SAUSA300_2515 HTH-type transcriptional regulator SAUSA300_2515, Staphylococcus aureus

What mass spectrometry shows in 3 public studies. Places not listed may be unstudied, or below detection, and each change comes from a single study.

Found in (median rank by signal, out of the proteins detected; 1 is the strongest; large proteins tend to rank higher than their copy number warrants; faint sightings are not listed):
- cultured cells: #1300 of 1900 (2 studies, 1200 to 1400)

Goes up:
- 6 µM L15 (5 h) vs DMSO [Staphylococcus aureus USA300 Lac (JE2) cells]: 1.6× (n=4)

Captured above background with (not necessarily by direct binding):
- PL11 probe enrichment vs DMSO [probe-labelled proteins enriched from live Staphylococcus aureus USA300 TnpdxS cells]: quantified only in PL11 (n=3)